Negative elongation factor complex member B (Nelfb), Rattus norvegicus [D4ACV0]

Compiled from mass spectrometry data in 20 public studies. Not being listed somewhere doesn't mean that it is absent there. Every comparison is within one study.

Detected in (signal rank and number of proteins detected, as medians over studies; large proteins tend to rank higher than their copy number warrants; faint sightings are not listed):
- PC12 cells: #1100 of 3900 (1 study)
- INS-1E cells: #2100 of 10000 (1 study)
- cultured neuronal cells: #1800 of 6300 (1 study)
- spinal cord: #1900 of 6700 (2 studies, 1500 to 2400)
- RCS cells: #1800 of 3400 (1 study)
- heart primordium: #2900 of 7200 (1 study)
- thymus: #2100 of 3800 (1 study)
- neurointermediate lobe of pituitary: #3100 of 7000 (1 study)
- INS-1 cells: #2700 of 5000 (1 study)
- testis: #3000 of 5600 (1 study)
- Sertoli cells: #2700 of 4400 (1 study)
- NR8383 cells: #3200 of 6000 (1 study)
- right ventricle: #3100 of 5300 (1 study)
- left ventricle: #3100 of 5400 (1 study)
- primitive heart tube: #3600 of 7100 (1 study)
- cortical neurons: #3100 of 4700 (1 study)
- right atrium: #3500 of 5700 (1 study)
- left atrium: #3600 of 5600 (1 study)
- heart: #4100 of 6700 (1 study)
- lung: #4300 of 7600 (2 studies, 3300 to 5400)
- glomerulus: #4100 of 6200 (1 study)
- kidney tubules: #4100 of 5900 (1 study)
- bone marrow mesenchymal stromal cells: #4700 of 7300 (1 study)

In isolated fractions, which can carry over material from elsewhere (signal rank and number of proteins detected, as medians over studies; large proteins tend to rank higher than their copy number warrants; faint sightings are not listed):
- INS-1E cells, membranes: #1500 of 9300 (1 study)
- INS-1E cells, nucleus: #1900 of 9300 (1 study)

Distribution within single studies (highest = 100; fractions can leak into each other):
- fractions of INS-1E cells: membranes 100, nucleus 85, whole 67, cytoplasm 27

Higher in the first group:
- thapsigargin 200 nM (16 h) vs untreated [rat INS-1E insulinoma cells]: 3.3x (n=2)
- thapsigargin 200 nM (24 h) vs untreated [rat INS-1E insulinoma cells]: 3.1x (n=2)

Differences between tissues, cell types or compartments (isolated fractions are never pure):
- cytoplasm vs total lysate [Rattus norvegicus INS-1E cells]: 3x lower (n=3)